PS 16:0_22:4

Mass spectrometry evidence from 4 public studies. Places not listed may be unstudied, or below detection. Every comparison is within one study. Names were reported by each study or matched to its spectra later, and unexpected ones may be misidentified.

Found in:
- U2OS cells (Homo sapiens) — 1 study
- MIA PaCa-2 cells (Homo sapiens) — 1 study
- bone marrow-derived macrophages (Mus musculus) — 1 study
- blood plasma (Rattus norvegicus) — 1 study

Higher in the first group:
- after meal vs before meal, high-fat diet, in blood plasma of rats fed a high-fat diet: 2.9-fold (n=10)
- high-fat diet vs low-fat control diet, after meal, in blood plasma of rats fed a high-fat diet vs blood plasma of rats fed a low-fat control diet: 4.1-fold (n=10)

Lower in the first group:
- LPS plus IFNγ vs untreated, in bone marrow-derived macrophages from mice: 1.8-fold (n=4)